Gallus gallus IER3IP1 (Immediate early response 3-interacting protein 1) [A0A1D5PTS3]

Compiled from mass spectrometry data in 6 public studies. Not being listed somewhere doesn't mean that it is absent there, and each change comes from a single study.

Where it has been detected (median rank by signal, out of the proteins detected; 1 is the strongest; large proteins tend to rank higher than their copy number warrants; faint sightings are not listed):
liver  #1100 of 5300 (1 study)
chondrogenic micromass culture  #1600 of 5900 (1 study)
brain  #2000 of 6300 (1 study)
DT40 cells  #2200 of 5100 (2 studies, 1900 to 2500)
midbrain  #2900 of 5800 (1 study)